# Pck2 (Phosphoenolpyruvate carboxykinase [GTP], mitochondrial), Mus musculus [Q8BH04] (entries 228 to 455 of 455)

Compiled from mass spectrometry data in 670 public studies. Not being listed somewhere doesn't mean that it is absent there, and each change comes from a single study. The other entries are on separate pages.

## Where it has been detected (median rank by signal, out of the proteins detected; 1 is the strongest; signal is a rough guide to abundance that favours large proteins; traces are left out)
sciatic nerve: no. 2100 of 6400 (5 studies, 1300 to 2500)
CGR8 cells: no. 2100 of 6000 (1 study)
quadriceps muscle: no. 1800 of 4700 (2 studies, 1200 to 2400)
retina: no. 1800 of 4500 (9 studies, middle half 1400 to 2300)
activated CD4+ T cells: no. 1800 of 4600 (2 studies, 1200 to 2500)
adipose tissue: no. 2200 of 6500 (1 study)
back skin dermis: no. 1200 of 1900 (1 study)
γδT17 cells: no. 2100 of 6100 (1 study)
ear dermis: no. 1200 of 2000 (1 study)
subcutaneous adipose tissue: no. 2200 of 6200 (2 studies, 1900 to 2400)
bone marrow neutrophils: no. 1800 of 4000 (3 studies, 1600 to 2400)
right atrium: no. 2100 of 5500 (2 studies, 1600 to 2600)
skin: no. 1500 of 2700 (3 studies, 1200 to 2400)
epididymal white adipose tissue: no. 2000 of 4800 (3 studies, 1900 to 3000)
posterior presomitic mesoderm: no. 2400 of 7400 (1 study)
heart: no. 1900 of 4600 (18 studies, middle half 1300 to 2600)
cerebral microvessels: no. 1400 of 2300 (1 study)
bone marrow-derived dendritic cells: no. 1600 of 2900 (2 studies, 930 to 2200)
splenic red pulp macrophages: no. 2400 of 6400 (1 study)
blood basophils: no. 1800 of 3700 (1 study)
cardiomyocytes: no. 2200 of 5500 (1 study)
renal proximal tubule cells: no. 1400 of 2000 (1 study)
T-cell blasts: no. 2000 of 4100 (1 study)
MH22a cells: no. 2400 of 6300 (1 study)
cortical neurons (Mus musculus with West Nile virus): no. 2200 of 4800 (1 study)
brown adipose tissue: no. 1800 of 3300 (9 studies, middle half 1300 to 1900)
tendon: no. 1700 of 3000 (2 studies, 920 to 2500)
lung neutrophils: no. 1900 of 3800 (1 study)
embryo head: no. 2700 of 7400 (1 study)
spermatogonia: no. 2400 of 5900 (2 studies, 2400 to 2500)
alveolar macrophages: no. 2000 of 4000 (1 study)
left atrium: no. 2300 of 5300 (2 studies, 1900 to 2800)
neuroblastoma tumor: no. 2900 of 8200 (2 studies, 2400 to 3400)
medial prefrontal cortex: no. 1600 of 2400 (1 study)
cortical neurons: no. 2400 of 5800 (6 studies, 1600 to 3900)
heart left ventricle: no. 2000 of 4000 (2 studies, 1800 to 2300)
tibialis anterior muscle: no. 1800 of 3000 (1 study)
intestinal crypts: no. 2000 of 3800 (2 studies, 1400 to 2600)
cerebrospinal fluid: no. 1700 of 2800 (1 study)
spinal cord: no. 1900 of 3500 (3 studies, 1200 to 2300)
embryonic cerebral cortex: no. 2600 of 6200 (2 studies, 2400 to 2900)
head: no. 2600 of 5800 (1 study)
cortical cultures: no. 2300 of 4200 (1 study)
inhibitory forebrain neurons: no. 2100 of 3800 (1 study)
ventral tegmental area: no. 2000 of 3200 (1 study)
spleen T cells: no. 2100 of 3300 (1 study)
gastrocnemius muscle: no. 2400 of 4300 (2 studies, 2300 to 2400)
gastric epithelial cells: no. 2400 of 4400 (1 study)
cultured hippocampal neurons: no. 2400 of 4400 (1 study)
skeletal muscle: no. 2500 of 4600 (5 studies, 1400 to 3200)
liver: no. 2800 of 5700 (41 studies, middle half 2200 to 3100)
liver-recruited macrophages: no. 2500 of 4600 (1 study)
right ventricle: no. 2600 of 4900 (2 studies, 2300 to 2900)
thymus: no. 3300 of 7800 (3 studies, 2300 to 3500)
dentate gyrus granule cell layer: no. 2400 of 3700 (1 study)
hippocampal graft (Homo sapiens with Mus musculus): no. 3500 of 7600 (1 study)
left ventricle: no. 2900 of 4900 (3 studies, 2300 to 3200)
cortical GFP-negative cells: no. 2800 of 4700 (1 study)
soleus muscle: no. 2900 of 4900 (4 studies, 2600 to 3500)
cortical cultures (Mus musculus with Human alphaherpesvirus 1): no. 2800 of 4100 (1 study)
forebrain excitatory neurons: no. 3100 of 4700 (1 study)
neocortex: no. 3300 of 5100 (1 study)
naive CD8+ T cells: no. 3200 of 4700 (2 studies, 2900 to 3600)
primary neurons: no. 4600 of 9200 (1 study)
round spermatids: no. 4200 of 7000 (1 study)
mammary xenograft tumor (Homo sapiens with Mus musculus): no. 4800 of 8100 (1 study)

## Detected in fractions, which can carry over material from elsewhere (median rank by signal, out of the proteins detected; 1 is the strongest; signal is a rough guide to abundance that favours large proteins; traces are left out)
hepatic stellate cells, membranes: no. 110 of 3900 (1 study)
embryonic fibroblasts, membranes: no. 110 of 3700 (1 study)
small intestinal epithelial cells, membranes: no. 140 of 6400 (1 study)
mesothelial cells, membranes: no. 180 of 6000 (1 study)
brown adipocytes, mitochondria: no. 140 of 3200 (1 study)
bone marrow, membranes: no. 240 of 8500 (1 study)
primary myoblasts, cytoplasm: no. 220 of 3800 (1 study)
brown adipose tissue, mitochondria: no. 330 of 2900 (2 studies, 310 to 350)
C2C12 cells, cytoplasm: no. 700 of 6900 (1 study)
striatum, synaptic mitochondria: no. 270 of 1000 (1 study)
kidney, extracted fraction: no. 410 of 2300 (1 study)
frontal cortex, synaptosomes: no. 530 of 3000 (1 study)
pancreas, soluble fraction: no. 620 of 4000 (1 study)
GT1-7 cells, mitochondria: no. 590 of 3400 (1 study)
brain, mitochondria: no. 530 of 2700 (2 studies, 510 to 540)
retina, membranes: no. 690 of 4200 (1 study)
GT1-7 cells, light organelle pellet: no. 680 of 3500 (1 study)
hippocampus, synaptosomes: no. 810 of 4800 (5 studies, 380 to 1400)
brain, membranes: no. 860 of 4300 (2 studies, 770 to 960)
small intestinal epithelial cells, cytosol: no. 1000 of 4900 (1 study)
hippocampus, P2 membrane fraction: no. 790 of 2900 (1 study)
brain microvessels, microvascular fragments: no. 1400 of 9100 (1 study)
embryonic stem cells, nucleus: no. 1000 of 4200 (1 study)
lung, nuclear extract: no. 1400 of 7400 (1 study)
striatum, synaptosomes: no. 1500 of 7800 (1 study)
cerebral cortex, synaptoneurosomes: no. 1700 of 8600 (1 study)
cerebral cortex, synaptosomes: no. 1400 of 6400 (2 studies, 820 to 2100)
brain, synaptoneurosomes: no. 1200 of 4300 (1 study)
brain endothelial cells, extracellular vesicles: no. 1400 of 4900 (1 study)

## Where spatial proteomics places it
mitochondrion: cortical neurons, kidney, liver, E14TG2a cells, RAW264.7 cells

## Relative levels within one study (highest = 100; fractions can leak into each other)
mesangial cells 100, glomerular endothelial cells 47, podocytes 36
brain 100, kidney 96, liver 52
lung 100, kidney 70, spleen 42, thymus 5
brain 100, kidney 72, liver 51
spleen 100, bone marrow 90, large intestine 81, small intestine 57, down to skeletal muscle 16
fractions of 4T1 cells: blebbisomes 100, motile vesicles 35, 2800 g pellet 33, large extracellular vesicles 17, down to small extracellular vesicles 3

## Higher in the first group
trametinib plus nintedanib (3 days) vs untreated [secreted proteins in concentrated culture supernatant of mouse 9091 pancreatic cancer cells]: 2.1x (n=3)
trametinib plus nintedanib (7 days) vs untreated [secreted proteins in concentrated culture supernatant of mouse 9091 pancreatic cancer cells]: 2.5x (n=3)
MYCi361 vs untreated, both activated [primary B cells from mouse lymph nodes]: 2.5x (n=3)
TLR9 ligand added vs none, in wild-type B cells stimulated with anti-IgM and anti-CD40 [splenic CD23+ B cells from mice, purified and stimulated in vitro]: 3.1x (n=4)
TLR9 ligand added vs none, in Rock1 knockout B cells stimulated with anti-IgM and anti-CD40 [splenic CD23+ B cells from mice, purified and stimulated in vitro]: 3.7x (n=4)
blastocyst vs full-grown oocyte [blastocysts from C57BL/6J female x PWK/PhJ male mice, cultured in vitro from 8-cell embryos vs full-grown oocytes of C57BL/6J female mice]: quantified only in Blastocyst (n=2)
leukemia with homozygous mutant IL7R vs control pro/pre-B cells [sorted CD45-intermediate B220-intermediate IgM-negative pro- and pre-B cell precursors from bone marrow of mice]: 1.9x (n=3)
4 weeks vs 1 week of age [brain of C57BL/6J mice]: 2.2x (n=9)
germline Ucp1 knockout vs wild type [brown adipose tissue of adult mice]: 1.5x (n=8)
24 h starvation vs untreated [cultured Kras-driven mouse cancer cells (PMXS vector control line)]: 1.3x (n=3)
AGN192403 vs vehicle [anti-CD3-activated CD8 T cells from spleens of OT-I/Cas9 mice, expanded in culture]: 1.8x (n=3)
Tmed10 knockout vs non-targeting control sgRNA [anti-CD3-activated CD8 T cells from spleens of OT-I/Cas9 mice, expanded in culture]: 2.3x (n=6)
Dot1l knockout vs wild type [mouse CD8 T cells activated and expanded in culture for 8 days]: 1.7x (n=4)
SGC-0946 vs DMSO [mouse CD8 T cells activated and expanded in culture for 8 days]: 1.9x (n=4)
CYLD-deficient vs wild-type, day 3 of reprogramming [mouse embryonic fibroblasts and early iPSC colonies during reprogramming with Yamanaka factors]: 1.8x (n=3)
LB100 vs control shRNA without drug, both after 3 h telomere uncapping at 37 °C [TRF2ts Trf2-/-;p53-/- mouse embryonic fibroblasts]: 1.8x (n=3)
Clpp knockout plus Lonp1 knockdown vs control [immortalized mouse embryonic fibroblasts]: 1.5x (n=3)
Lonp1 siRNA knockdown vs non-targeting siRNA, both in Clpp knockout cells [immortalized mouse embryonic fibroblasts]: 1.6x (n=3)
72 h of epiblast-like cell induction vs untreated [mouse embryonic stem cells (E14TG2a) differentiated towards epiblast-like cells]: 2x (n=4)
serum/LIF steady state vs 2iL ground state [mouse E14Tg2a embryonic stem cells]: 2.5x (n=3)
2iL to serum/LIF for 7 days vs 2iL [mouse E14Tg2a embryonic stem cells]: 1.6x (n=3)
PD0325901 only (CHIR99021 withdrawn) for 3 days vs 2iL [mouse E14Tg2a embryonic stem cells]: 1.7x (n=3)
2i + LIF medium vs serum + LIF medium [46C mouse embryonic stem cells]: 2.1x (n=2)
8 weeks high-fat diet vs 8 weeks regular chow [epididymal visceral white adipose tissue of mice]: 3.4x (n=5)
4 weeks high-fat diet then 4 weeks chow vs 8 weeks regular chow [epididymal visceral white adipose tissue of mice]: 2x (n=5)
Elp3 knockout vs control, both DMSO [mouse EPP2 pancreatic cancer cells with doxycycline-induced Cas9]: 2.9x (n=5)
Ctu1 knockout vs control, both with 50 nM rapamycin [mouse EPP2 pancreatic cancer cells with doxycycline-induced Cas9]: 2.8x (n=5)
Elp3 knockout vs control, both with 50 nM rapamycin [mouse EPP2 pancreatic cancer cells with doxycycline-induced Cas9]: 2.3x (n=5)
muscle-specific Taz knockout vs wild type, both on high-fat control diet [gastrocnemius muscle of adult male mice]: 2.7x (n=5)
muscle-specific Taz knockout vs wild type, both on high-fat diet with fish oil [gastrocnemius muscle of adult male mice]: 3.4x (n=4)
COX10 knockout vs wild type [gastrocnemius muscle of adult male mice]: 7.6x (n=3)
96 h vs 0 h [mouse embryonic stem cell-derived gastruloids]: 1.8x (n=3)
120 h vs 0 h [mouse embryonic stem cell-derived gastruloids]: 1.7x (n=3)
Ssbp1 knockout vs control [ultrapure mitochondria isolated from hearts of 11-week-old mice]: 5.1x (n=5)
Ssbp1 knockout vs control [ultrapure mitochondria isolated from hearts of 17-week-old mice]: 10x (n=5)
heterozygous Chchd10 mutant knock-in vs wild type [heart tissue of mice]: 2.8x (n=4)
cardiac-specific Cox10 knockout vs wild type [heart of young mice]: 2.3x (n=5)
Polrmt knockout vs control [Percoll-purified mitochondria from hearts of mice]: 32x (n=9)
Tfam knockout vs control [Percoll-purified mitochondria from hearts of mice]: quantified only in Tfam KO (n=2)
Mterf4 knockout vs control [Percoll-purified mitochondria from hearts of mice]: quantified only in Mterf4 KO (n=4)
Lrpprc knockout vs control [Percoll-purified mitochondria from hearts of mice]: quantified only in Lrpprc KO (n=3); this study has 2 more such comparisons
Barth syndrome model vs wild type, both given solvent [heart tissue of mice]: 6x (n=3)
Rbm20 R636Q knock-in vs wild type [NP-40 soluble fraction of left ventricles of 14-17 week old mice]: 1.4x (n=6)
cardiomyocyte Rhot1/2 knockout vs control, at 1 day of age [left ventricular heart tissue of mice with cardiomyocyte-selective Rhot1/2 deletion or controls]: 1.5x (n=6)
CMTR1 conditional knockout (Emx1-Cre) vs wild type [hippocampus of 10-week-old male mice]: 1.5x (n=4)
Slc33a1 knockout with empty vector vs Slc33a1 cDNA add-back [Slc33a1 knockout KPK mouse lung cancer cells]: 1.8x (n=3)
AML1-ETO-driven vs MLL-AF9-driven leukemia [leukemia stem cell-enriched GFP+Kit+ bone marrow cells from mice transplanted with LSK cells transduced with an oncogene]: 1.8x (n=4)
DEN-induced tumor vs saline-treated liver [mitochondria isolated from liver of adult C3H/HeJ mice]: 10x (n=8)
DEN-induced tumor vs nontumor tissue of DEN-treated mice [mitochondria isolated from liver of adult C3H/HeJ mice]: 13x (n=9)
CDAHFD vs regular chow [liver of mice]: 2.2x (n=6)
CCl4 vs olive oil control [liver of male C57BL/6 mice]: 2.1x (n=3)
hepatocyte Tsc1 knockout vs wild type [livers of adult female mice after 24 h fasting]: 1.3x (n=4)
hepatocyte Tsc1 knockout with RagA GTP vs wild type [livers of adult female mice after 24 h fasting]: 2.3x (n=4)
advanced NASH (fibrotic) vs normal [liver of mice]: 2.5x (n=8)
liver-specific Lonp1 knockout vs wild type [liver of mice]: 6.5x (n=3)
C26 tumour-bearing cachexia vs PBS control, both vehicle-treated [liver of adult male CD2F1 mice]: quantified only in cachexia vehicle (n=4)
bleomycin vs saline, in Vcan heterozygous mice [lung tissue of mice]: 2.9x (n=3)
tirapazamine-resistant subline (kept in 5 µM tirapazamine) vs parental line [mouse MH22a hepatoma cells]: 1.3x (n=3)
Mfn2 knockout vs control, at 8 weeks [YFP-high sorted Purkinje neurons of mice]: 2.2x (n=3)
round spermatids vs late diplotene spermatocytes [sorted male germ cells from mouse testis]: 2.3x (n=3)
fluvastatin pre-treatment vs none, both LPS + IL-4 in normal medium [splenic B cells from adult C57BL/6J mice]: 1.6x (n=4)
fluvastatin pre-treatment vs none, both LPS + IL-4 in cholesterol-free medium [splenic B cells from adult C57BL/6J mice]: 1.8x (n=4)
R6/2 vs non-carrier, both with astrocyte-targeted ZFP [striatum of mice]: 2.5x (n=3)
Mov10l1 conditional knockout vs littermate control [testes of adult mice]: 3.2x (n=5)

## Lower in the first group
low-quality vs standard-quality feeder layer, medium at 16 h [conditioned medium of lethally irradiated mouse 3T3-J2 fibroblast feeder cells]: 4x (n=3)
LPS + IL-4 stimulation vs naive [primary B cells from mouse lymph nodes, activated in culture]: 1.9x (n=3)
activated vs naive [primary B cells from mouse lymph nodes]: 1.9x (n=3)
LPS and IL-4 (24 h) vs naive [CD19+ B cells sorted from lymph nodes of adult C57BL/6 mice]: 1.6x (n=3)
anti-CD40 + IL-4 (40 h) vs naive [B cells purified from lymph nodes of adult C57BL/6 mice]: 2.8x (n=3)
anti-IgM (40 h) vs naive [B cells purified from lymph nodes of adult C57BL/6 mice]: 2.2x (n=3)
anti-IgM + anti-CD40 (40 h) vs naive [B cells purified from lymph nodes of adult C57BL/6 mice]: 2.8x (n=3)
anti-IgM + anti-CD40 + IL-4 (40 h) vs naive [B cells purified from lymph nodes of adult C57BL/6 mice]: 2.9x (n=3)
anti-IgM + IL-4 (40 h) vs naive [B cells purified from lymph nodes of adult C57BL/6 mice]: 3.2x (n=3)
mTOR inhibitor (5 days) vs normal E4.5 [single pre-implantation mouse embryos]: 1.6x (n=4)
cold (6 °C) for 3 days vs thermoneutrality (30 °C) [crude mitochondrial fraction from brown adipose tissue of adult mice]: 2.3x (n=3)
cold (6 °C) for 7 days vs thermoneutrality (30 °C) [crude mitochondrial fraction from brown adipose tissue of adult mice]: 2.5x (n=3)
diet-induced obesity (high-fat diet) vs normal chow control [brown adipose tissue of adult male C57BL/6J mice]: 1.6x (n=6)
Acly shRNA knockdown vs control [mouse C3H10T1/2 cells]: 1.8x (n=3)
DSS colitis day 80 vs healthy [decellularized extracellular matrix of colon from mice]: 2.2x (n=5)
24 h of epiblast-like cell induction vs untreated [mouse embryonic stem cells (E14TG2a) differentiated towards epiblast-like cells]: 1.9x (n=4)
CHIR99021 only (PD0325901 withdrawn) for 1 day vs 2iL [mouse E14Tg2a embryonic stem cells]: 1.9x (n=3)
XO vs XX wild type [female 1.8 XX mouse embryonic stem cells]: 1.9x (n=6)
RDEB vs wild type, 3-4 weeks old [forepaws of mice]: 2.1x (n=3)
48 h vs 0 h [mouse embryonic stem cell-derived gastruloids]: 3.7x (n=3)
Pam3CSK4 priming then transfected lipid IVa vs untreated [immortalized bone-marrow-derived macrophages from mice]: 2.4x (n=3)
LPS (6 h) vs untreated [immortalized mouse macrophages (wild type)]: 1.7x (n=3)
LPS (24 h) vs untreated, in MARCKS knockout cells [immortalized mouse macrophages with CRISPR MARCKS knockout]: 1.7x (n=3)
high-fat diet-induced obesity vs chow-fed control [inguinal white adipose tissue of adult male C57BL/6J mice]: 1.7x (n=5)
ethanol vs untreated, in wild-type cells [mouse kidney medullary (KM) cells]: 1.9x (n=3)
4 weeks vs 1 week of age [liver of C57BL/6J mice]: 2x (n=10)
450 mOsm/l medium vs 350 mOsm/l control, both at 37 °C [quiescent primary lung fibroblasts from mice, grown to confluence in culture]: 1.6x (n=2)
IL-4 vs untreated [cultured primary mouse mast cells]: 1.5x (n=4)
IgE and IL-4 vs untreated [cultured primary mouse mast cells]: 1.5x (n=4)
GCN2iB vs DMSO, in normal arginine medium [mouse MBEC4 brain microvascular endothelial cells]: 1.9x (n=3)
monocytic MDSC vs TAM [purified monocytic myeloid-derived suppressor cells differentiated ex vivo from bone marrow of C57BL/6 mice vs ex vivo differentiated bone marrow-derived myeloid cells of C57BL/6 mice cultured in B16F0-MCSF conditioned medium]: 2.5x (n=3)
valinomycin vs vehicle [mouse NIH-3T3 fibroblasts]: 3.2x (n=3)
cycloheximide vs control [mouse NIH/3T3 fibroblasts]: 1.7x (n=4)
14-week-old vs 4-week-old females [paw skin (dermis and epidermis) of C57BL/6J mice]: 1.6x (n=4)
4 weeks vs 1 week of age [spleen of C57BL/6J mice]: 1.7x (n=10)

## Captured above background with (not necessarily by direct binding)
Twinkle-K320E-APEX2 vs empty vector [APEX2 proximity-labelling streptavidin pull-downs from mouse C2C12 myoblasts]: 14x (n=3)
BioID2-CLUH vs GFP-BioID2 [streptavidin pull-downs of biotinylated proteins from embryoid bodies derived from mouse E14 embryonic stem cells]: quantified only in EB BioID2-CLUH (n=3)
RACK2 pull-down vs beads without RACK2, both with 10 uM KIKIC peptide [pull-downs with avidin beads from mouse liver lysate]: 2.1x (n=2)
CHD1 antibody pull-down vs IgG control pull-down [anti-CHD1 pull-downs of crosslinked chromatin from mouse prostate adenocarcinoma epithelial cells vs anti-IgG pull-downs of crosslinked chromatin from mouse prostate adenocarcinoma epithelial cells]: 2.9x (n=2)
SSBP1 antibody vs PABPC1 antibody [antibody-guided proximity-labeling pull-downs from mouse RAW264.7 macrophage cells]: 4.2x (n=3)

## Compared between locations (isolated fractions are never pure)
MoVes vs small EVs [extracellular vesicles from mouse 4T1 breast cancer cells]: 14x higher (n=3)
MoVes vs large EVs [extracellular vesicles from mouse 4T1 breast cancer cells]: 1.8x higher (n=3)
brain capillary fraction vs whole brain lysate [Mus musculus]: 4.4x higher (n=4)
cTECs vs mTECs [Mus musculus]: 1.4x lower (n=3)
dentate gyrus granule cells vs CA pyramidal cells [Mus musculus]: 2.4x lower (n=2)
dorsal spinal cord vs dorsal root ganglia [Mus musculus]: 1.6x lower (n=6)
hippocampus vs cerebral cortex [Mus musculus]: 1.5x higher (n=16)
kidney vs brain [Mus musculus]: 1.4x lower (n=2)
kidney vs liver, ZT4 [Mus musculus nuclear extract]: 2.5x higher (n=3)
kidney vs liver, ZT7 [Mus musculus nuclear extract]: 4x higher (n=3)
kidney vs liver, ZT10 [Mus musculus nuclear extract]: 4.9x higher (n=3)
liver vs brain [Mus musculus]: 1.9x lower (n=2)
liver vs brain [Mus musculus]: 2x lower (n=2)
lung vs liver, ZT7 [Mus musculus nuclear extract]: 7.4x higher (n=3)
lung vs liver, ZT10 [Mus musculus nuclear extract]: 5.4x higher (n=3)
mesangial cells vs endothelial cells [Mus musculus]: 2.2x higher (n=5)
right atrium vs right ventricle [heart tissue of mice]: 1.7x higher (n=3)
TIS vs parental cell lysate [Mus musculus T-cell blasts]: 17x lower (n=3)
exosomes vs parental cell lysate [Mus musculus T-cell blasts]: 60x lower (n=3)
TIS vs parental cell lysate [Mus musculus T-cell blasts]: 110x lower (n=3)
exosomes vs parental cell lysate [Mus musculus T-cell blasts]: quantified only in CD8 T cells (n=3)
thymus vs spleen [Mus musculus]: 10x lower (n=3)